## 14:0-AMP

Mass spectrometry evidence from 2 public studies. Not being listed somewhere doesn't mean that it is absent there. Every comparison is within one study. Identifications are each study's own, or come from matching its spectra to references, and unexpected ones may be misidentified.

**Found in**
* PANC-1 cells (Homo sapiens) — 2 studies
* MIA PaCa-2 cells (Homo sapiens) — 2 studies

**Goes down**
* gemcitabine-resistant vs parental control cells, both with non-targeting siRNA, in human MiaPaCa2 pancreatic cancer cells: 2.5× (n=3)